**EIF5A Eukaryotic translation initiation factor 5A, Ovis aries**

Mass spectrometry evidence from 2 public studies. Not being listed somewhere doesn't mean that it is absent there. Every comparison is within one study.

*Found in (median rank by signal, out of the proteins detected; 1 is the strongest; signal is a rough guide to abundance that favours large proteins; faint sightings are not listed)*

• lymphatic muscle cells — #130 of 770 (1 study)

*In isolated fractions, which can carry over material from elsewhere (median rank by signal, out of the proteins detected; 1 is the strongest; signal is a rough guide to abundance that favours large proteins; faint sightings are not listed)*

• amniotic epithelial cells, microvesicle-depleted culture medium — #350 of 2100 (1 study)
• amniotic epithelial cells, culture medium — #400 of 2400 (1 study)